DnaJ homolog subfamily C member 2 (DNAJC2) in Homo sapiens (entries 1 to 221 of 663)

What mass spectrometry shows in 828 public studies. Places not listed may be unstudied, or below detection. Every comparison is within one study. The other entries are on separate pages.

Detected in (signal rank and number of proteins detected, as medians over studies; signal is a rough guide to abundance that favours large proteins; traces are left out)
SK-MEL-239 cells; #230 of 4700 (1 study)
OCI-Ly1 cells; #420 of 7900 (1 study)
KM12SM cells; #400 of 6700 (1 study)
NCI-H929 cells; #500 of 8500 (1 study)
GSC456 glioblastoma stem cells; #470 of 7000 (1 study)
RD cells (Homo sapiens with Enterovirus A71); #310 of 2600 (1 study)
KM12C cells; #600 of 6800 (1 study)
JJN-3 cells; #740 of 8400 (1 study)
KMS-34 cells; #650 of 4700 (1 study)
Flp-In 293 cells; #840 of 7700 (1 study)
NALM-6 cells; #880 of 8100 (1 study)
naive pluripotent stem cells; #640 of 4300 (1 study)
RPMI-8226 cells; #730 of 4900 (3 studies, 510 to 1600)
KM12L4a cells; #800 of 5600 (1 study)
GP2d cells; #870 of 6200 (1 study)
SW620 cells; #920 of 6700 (4 studies, 120 to 1500)
TEX cells; #950 of 6800 (1 study)
OVSAHO cells; #830 of 5000 (1 study)
lymphoma cell lines; #1200 of 9100 (1 study)
OV81.2 cells; #1100 of 7200 (1 study)
RC-K8 cells; #1100 of 7800 (1 study)
cancer cell lines; #1100 of 6900 (2 studies, 930 to 1200)
Flp-In T-REx 293 cells; #1200 of 8300 (1 study)
osteosarcoma cells; #1100 of 7100 (1 study)
HaCaT cells (Homo sapiens with Human alphaherpesvirus 1); #1000 of 5800 (1 study)
A549 cells (Homo sapiens with Simian adenovirus Y25 with Severe acute respiratory syndrome coronavirus 2); #1100 of 6400 (1 study)
SNU-C5 cells (Homo sapiens with Escherichia coli); #1300 of 9100 (1 study)
DAOY cells; #1100 of 5900 (2 studies, 920 to 1200)
SW480 and SW620 cells; #840 of 3700 (1 study)
SNU-C5 cells; #1300 of 8000 (1 study)
MEL202 R625G-DEG cells; #1300 of 7900 (1 study)
ES-2 cells; #1000 of 4800 (1 study)
HCCLM3 cells; #1100 of 5800 (1 study)
MCF7 and T47D cells; #1300 of 7400 (1 study)
KM12 cells; #1100 of 5500 (2 studies, 970 to 1200)
embryoid bodies; #1200 of 7200 (1 study)
choroid plexus organoids; #1200 of 6300 (1 study)
HEL cells; #1100 of 5500 (1 study)
RKO cells; #1100 of 5200 (9 studies, middle half 810 to 1300)
RS4;11 cells; #1200 of 5800 (1 study)
MOLT-4 cells; #1100 of 5600 (2 studies, 1100 to 1200)
BeWo b30 cells; #980 of 4000 (1 study)
U937 cells; #1100 of 5400 (6 studies, 830 to 1600)
K562 cells; #1200 of 6200 (20 studies, middle half 940 to 1500)
T-ALL cells; #1300 of 7500 (1 study)
stem cell-derived cerebral organoids; #1200 of 5600 (1 study)
cervical squamous cell carcinoma cells; #1300 of 6300 (1 study)
ovarian clear cell carcinoma cells; #1300 of 6100 (1 study)
CHME3 cells; #990 of 3800 (1 study)
testis; #1200 of 5700 (1 study)
UT-7 cells; #1300 of 5900 (1 study)
A549-hACE2 cells (Homo sapiens with Severe acute respiratory syndrome coronavirus 2); #1300 of 6700 (1 study)
Ramos cells; #1200 of 5500 (4 studies, 980 to 1900)
KBM-7 cells; #1400 of 7500 (1 study)
OPM-2 cells; #1500 of 8100 (1 study)
NCI-H23 cells; #1200 of 5400 (2 studies, 790 to 1700)
PSN1 cells; #1600 of 8900 (1 study)
CD8+ CAR-T cells; #1400 of 6400 (1 study)
LM3 cells; #1200 of 5300 (1 study)
trophectoderm-like cells; #1600 of 8600 (1 study)
MO3.13 cells; #980 of 3200 (1 study)
cultured cancer cells; #1600 of 8300 (1 study)
osteoblasts; #1500 of 7100 (1 study)
LS180 cells; #1800 of 11000 (1 study)
NT2-D1 cells; #1200 of 4800 (1 study)
A549-hACE2 cells; #1400 of 6700 (1 study)
MIA PaCa-2 cells; #1400 of 6100 (9 studies, middle half 950 to 1700)
SW480 cells; #1400 of 6700 (8 studies, middle half 1300 to 1800)
SK-BR-3 cells; #1300 of 5700 (2 studies, 920 to 1700)
KG-1 cells; #1400 of 6000 (1 study)
1321N1 cells; #1900 of 11000 (1 study)
MDA-MB-468 cells; #1400 of 6200 (4 studies, 1200 to 2300)
hESC-derived organoids; #1500 of 7200 (1 study)
colorectal cancer organoids; #1400 of 6300 (2 studies, 580 to 2300)
SW1463 cells; #1700 of 8600 (1 study)
LUHMES cells; #1300 of 4700 (2 studies, 1200 to 1300)
fibroblasts (Homo sapiens with human cytomegalovirus); #1500 of 6600 (1 study)
U1 cells (Homo sapiens with Human immunodeficiency virus 1); #1500 of 6400 (1 study)
HK-2 cells (Homo sapiens with Severe acute respiratory syndrome coronavirus 2); #1200 of 4300 (1 study)
HFFF2 cells (Homo sapiens with Human betaherpesvirus 5); #1500 of 6800 (1 study)
MD55A3 cells; #1600 of 7700 (1 study)
A2780 cells; #1500 of 6100 (4 studies, 1000 to 2800)
KURAMOCHI cells; #1300 of 5100 (1 study)
T24 cells; #1700 of 7700 (2 studies, 970 to 2400)
SW1990 cells; #1600 of 7000 (1 study)
HEK293 Flp-In cells; #1700 of 8400 (1 study)
IGROV1 cells; #1400 of 5200 (1 study)
Huh1 cells; #1500 of 5900 (2 studies, 1200 to 1700)
OCI-AML5 cells; #1500 of 5900 (1 study)
H460 cells; #1600 of 6500 (1 study)
NCI-H1568 cells; #1600 of 7200 (1 study)
HEL92.1.7 cells; #1500 of 5800 (1 study)
LM2 cells; #1700 of 7400 (1 study)
CaOV3 cells; #1400 of 5000 (1 study)
bone marrow mesenchymal stem cells; #1700 of 7100 (1 study)
JeKo-1 cells; #1500 of 5500 (1 study)
giant cell tumor of bone cells; #1700 of 7000 (1 study)
induced pluripotent stem cells; #1700 of 7300 (17 studies, middle half 1200 to 1900)
293T cells (Homo sapiens with Severe acute respiratory syndrome coronavirus 2); #1800 of 7600 (1 study)
Mono-Mac-6 cells; #1600 of 6000 (1 study)
Kasumi-1 cells; #1400 of 4500 (3 studies, 680 to 1400)
SK-N-SH cells (Homo sapiens with Severe acute respiratory syndrome coronavirus 2); #1400 of 4600 (1 study)
A549 cells (Homo sapiens with Influenza A virus); #1700 of 7100 (4 studies, 1500 to 1900)
VL-17A cells; #1600 of 6100 (1 study)
143B cells; #1400 of 4500 (1 study)
LS174T cells; #1400 of 4700 (2 studies, 1300 to 1600)
MM6 cells; #1600 of 5900 (1 study)
MNT-1 cells; #1600 of 5800 (2 studies, 1300 to 1800)
glioma stem cells; #1900 of 8500 (2 studies, 670 to 3200)
OCI-AML2 cells; #1500 of 5200 (2 studies, 1300 to 1800)
NIH:OVCAR-3 cells; #1500 of 4900 (1 study)
cultured breast cell line; #1800 of 6900 (1 study)
B-ALL cells; #900 of 1800 (1 study)
AML cells; #1600 of 5800 (4 studies, 670 to 2700)
articular chondrocytes; #1800 of 7200 (1 study)
Ewing sarcoma xenograft tumors (Homo sapiens with Mus musculus); #1600 of 5600 (1 study)
A549-ACE2 cells (Homo sapiens with Severe acute respiratory syndrome coronavirus 2); #1600 of 5700 (3 studies, 710 to 2400)
AsPC-1 cells; #1600 of 5300 (2 studies, 1500 to 1700)
LS1034 cells; #1900 of 7900 (1 study)
MOLM-13 cells; #1600 of 5800 (3 studies, 1400 to 2600)
Jurkat cells; #1700 of 6300 (16 studies, middle half 1400 to 1900)
HAP1 cells; #1800 of 7100 (10 studies, middle half 1000 to 2300)
DU145 cells; #1700 of 6200 (2 studies, 1600 to 1800)
mammary epithelial and breast cancer cell lines; #1400 of 4300 (1 study)
1BR3-hTERT cells; #1900 of 7400 (1 study)
embryonic stem cells; #1800 of 7200 (5 studies, 1400 to 2500)
HEK293T cells; #1600 of 5400 (44 studies, middle half 1400 to 2100)
PLB-985 cells; #1700 of 5900 (1 study)
SIG-M5 cells; #1700 of 5800 (1 study)
A431/CCKBR cells; #1300 of 3500 (1 study)
HLE-B3 cells; #1500 of 4600 (1 study)
SK-MEL-28 cells; #2300 of 11000 (1 study)
BT-549 cells; #1700 of 5900 (4 studies, 1200 to 2200)
Panc-1 cells; #1700 of 6200 (6 studies, 1300 to 2400)
PL-21 cells; #1700 of 5700 (1 study)
A549-ACE2 cells; #1700 of 5700 (3 studies, 790 to 2100)
EOL-1 cells; #1700 of 5900 (1 study)
LP-1 cells; #2000 of 8100 (1 study)
prostate cancer cells; #1700 of 5800 (2 studies, 1400 to 2100)
blood; #1300 of 3400 (1 study)
Huh7 cells (Homo sapiens with Severe acute respiratory syndrome coronavirus 2); #1700 of 5900 (2 studies, 1500 to 2000)
THP-1 macrophages (Homo sapiens with Vaccinia virus); #1900 of 7200 (1 study)
MCF-7 cells; #1700 of 5600 (24 studies, middle half 1500 to 1800)
A-498 cells; #1700 of 5300 (2 studies, 1500 to 1900)
mesenchymal stem cells; #1900 of 6900 (2 studies, 1800 to 2000)
Caco-2 cells (Homo sapiens with Severe acute respiratory syndrome coronavirus 2); #1600 of 5100 (4 studies, 1300 to 1700)
HFFF2 cells; #1900 of 6700 (1 study)
low-grade serous ovarian carcinoma cell lines; #1700 of 5500 (1 study)
SK-N-BE(2) cells; #1900 of 6600 (2 studies)
HEK293 cells; #1800 of 6000 (46 studies, middle half 1400 to 2500)
OCI-AML3 cells; #1500 of 4300 (3 studies, 970 to 1700)
CCRF-CEM cells; #1400 of 3600 (1 study)
H1299 cells; #2000 of 7300 (3 studies, 1400 to 2100)
LX-2 cells; #2000 of 7300 (2 studies, 1500 to 2600)
OCI cells; #1300 of 2900 (1 study)
HT-29 cells; #2000 of 7100 (6 studies, 860 to 3400)
AMO-1 cells; #1500 of 3900 (2 studies, 1100 to 1900)
Caco-2 cells; #1700 of 5200 (5 studies, 1500 to 3300)
SEM cells; #2100 of 8100 (1 study)
SD-1 cells; #1800 of 5700 (1 study)
HPB-ALL cells; #1400 of 3200 (1 study)
ML-2 cells; #1800 of 5800 (1 study)
A549 cells; #1900 of 6300 (26 studies, middle half 1500 to 2200)
kidney tubular epithelial cells; #2300 of 9200 (1 study)
SH-SY5Y cells; #2100 of 7500 (12 studies, middle half 1800 to 2900)
Huh7 cells (Homo sapiens with SARS coronavirus); #1900 of 6500 (1 study)
MCF10A cells; #1900 of 6300 (7 studies, 1600 to 4000)
MRC-5 cells (Homo sapiens with Simian adenovirus Y25 with Severe acute respiratory syndrome coronavirus 2); #1900 of 5900 (1 study)
OE33 cells; #1600 of 4600 (2 studies, 1500 to 1800)
HPAF-II cells; #1400 of 3400 (2 studies, 1200 to 1600)
HaCaT cells; #2200 of 8400 (3 studies, 1100 to 2400)
Huh7 cells (Homo sapiens with MERS coronavirus); #2000 of 6900 (1 study)
neural progenitor cells; #2100 of 7300 (3 studies, 1100 to 3600)
HCT116 cells; #1800 of 5400 (31 studies, middle half 1400 to 2400)
HCT-15 cells; #1900 of 5900 (2 studies, 890 to 2900)
SK-N-BE(2) cells (Homo sapiens with Human alphaherpesvirus 3); #1800 of 5600 (1 study)
HFFF-TERT fibroblasts (Homo sapiens with Human betaherpesvirus 5); #2100 of 7000 (2 studies, 1800 to 2300)
A549 cells (Homo sapiens with Influenza B virus); #1800 of 5300 (1 study)
HUVEC-CS cells; #1900 of 5900 (1 study)
T-REx-293 cells; #2100 of 7100 (2 studies, 1600 to 2500)
HMy2.C1R cells; #2200 of 7700 (1 study)
BT-20 cells; #2200 of 8100 (1 study)
P12-ICHIKAWA cells; #1400 of 3300 (1 study)
MFM223 and MDA-MB-231 cells; #2100 of 6900 (1 study)
ME-1 cells; #1900 of 5800 (1 study)
C1R cells; #1200 of 2200 (1 study)
SKM-1 cells; #1900 of 6000 (1 study)
HPAC cells; #2000 of 6100 (1 study)
MOLT-16 cells; #1500 of 3400 (1 study)
Huh7 cells; #2200 of 7400 (9 studies, middle half 1900 to 2300)
92-1 cells; #1400 of 2900 (1 study)
SW48 cells; #1500 of 3400 (1 study)
MRC-5 cells; #2000 of 5900 (1 study)
A375 cells; #2000 of 6000 (13 studies, middle half 1400 to 2200)
DLD-1 cells; #1600 of 3800 (9 studies, middle half 1200 to 1800)
coronary artery smooth muscle cells; #1600 of 4000 (1 study)
PEER cells; #1500 of 3400 (1 study)
EBC-1 cells; #1800 of 5000 (2 studies, 1500 to 2100)
BLM cells; #2300 of 7700 (1 study)
Burkitt lymphoma tumor; #1800 of 4900 (1 study)
BT-474 cells; #2000 of 5800 (4 studies, 1700 to 2600)
ERα-CALUX cells; #1800 of 4700 (1 study)
pericytes (Homo sapiens with Severe acute respiratory syndrome coronavirus 2); #2100 of 6500 (1 study)
NCI-H1975 cells; #1900 of 5500 (2 studies, 1700 to 2100)
Caki-2 cells; #1500 of 3300 (1 study)
H9 embryonic stem cells; #1800 of 4600 (1 study)
HEK293A cells; #1700 of 4400 (1 study)
AC16 cells (Homo sapiens with Severe acute respiratory syndrome coronavirus 2); #1700 of 4400 (1 study)
MV4-11 cells; #2100 of 6300 (6 studies, 1300 to 2800)
SUM159PT cells; #2000 of 5600 (5 studies, 1500 to 2600)
KCNR cells; #2500 of 8700 (1 study)
cardiac organoids; #2100 of 6600 (1 study)
HL-60 cells; #2000 of 5500 (4 studies, 1200 to 3200)
dermal microvascular endothelial cells; #2200 of 6700 (2 studies, 1600 to 2800)
ACHN cells; #1600 of 3400 (1 study)
SUP-T1 cells; #1500 of 3100 (1 study)
WPMY-1 cells; #1500 of 3100 (1 study)
U2OS cells; #2000 of 5400 (17 studies, middle half 1700 to 2300)
NCI-H2030 cells; #2000 of 5600 (2 studies)
OECM-1 cells; #2200 of 6700 (1 study)
HT-1080 cells; #1900 of 5000 (5 studies, 1200 to 2500)